## Chaetomium thermophilum CTHT_0060270 (6-phosphogluconate dehydrogenase, decarboxylating)

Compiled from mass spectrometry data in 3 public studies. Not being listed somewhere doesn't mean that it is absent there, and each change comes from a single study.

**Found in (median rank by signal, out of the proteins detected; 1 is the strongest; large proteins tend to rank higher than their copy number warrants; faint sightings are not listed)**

mycelium: no. 100 of 3700 (1 study)
cultured cells: no. 160 of 5000 (1 study)

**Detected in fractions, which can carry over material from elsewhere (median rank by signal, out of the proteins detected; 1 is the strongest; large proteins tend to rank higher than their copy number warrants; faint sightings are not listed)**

cultured cells, high-molecular-weight SEC fractions: no. 590 of 3000 (1 study)